Title: BTF3 (Transcription factor BTF3) in Gallus gallus

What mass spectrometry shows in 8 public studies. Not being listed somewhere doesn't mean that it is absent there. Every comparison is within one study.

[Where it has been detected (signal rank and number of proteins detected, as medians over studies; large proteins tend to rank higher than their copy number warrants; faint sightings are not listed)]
* chondrogenic micromass culture  rank 900 of 5900 (1 study)
* midbrain  rank 1100 of 5800 (1 study)
* DT40 cells  rank 1400 of 5100 (2 studies, 650 to 2200)
* bursa of Fabricius (Gallus gallus with Reticuloendotheliosis virus)  rank 1600 of 5600 (1 study)
* liver  rank 2100 of 5300 (1 study)
* brain  rank 3200 of 6300 (1 study)

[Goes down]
* day 15 vs day 1 of chondrogenic culture, in chondrogenic micromass cultures from chicken embryonic limb bud chondroprogenitor cells: 3× (n=3)
* day 6 vs day 1 of chondrogenic culture, in chondrogenic micromass cultures from chicken embryonic limb bud chondroprogenitor cells: 2.4× (n=3)

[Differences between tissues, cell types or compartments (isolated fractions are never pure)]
* migrasomes (collagen) vs cell body, in Gallus gallus embryo cells: 1.4× lower (n=3)
* migrasomes (trypsin) vs cell body, in Gallus gallus embryo cells: 1.5× lower (n=2)